== Mesocricetus auratus LOC101844189 (D-dopachrome decarboxylase) ==

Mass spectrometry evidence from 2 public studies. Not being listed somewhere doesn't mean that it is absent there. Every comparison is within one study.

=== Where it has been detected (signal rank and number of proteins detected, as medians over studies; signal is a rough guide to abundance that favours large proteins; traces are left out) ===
inferior colliculus | rank 500 of 5000 (1 study)
BHK-21 cells | rank 4200 of 7000 (1 study)

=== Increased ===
hamster BHK-21 fibroblast cells; 4 °C cold exposure vs 37 °C: 1.5x (n=4)